## tnrA (HTH-type transcriptional regulator TnrA) in Bacillus subtilis [Q45666]

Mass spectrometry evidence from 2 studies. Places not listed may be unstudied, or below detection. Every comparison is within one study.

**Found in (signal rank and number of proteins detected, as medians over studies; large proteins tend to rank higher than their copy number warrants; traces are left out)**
• spores [#1200 of 1800 (1 study)]
• pellicle biofilm [#1700 of 2500 (1 study)]

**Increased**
• 20 h vs 8 h of biofilm growth — pellicle biofilm of Bacillus subtilis NCIB 3610 — 2× (n=3)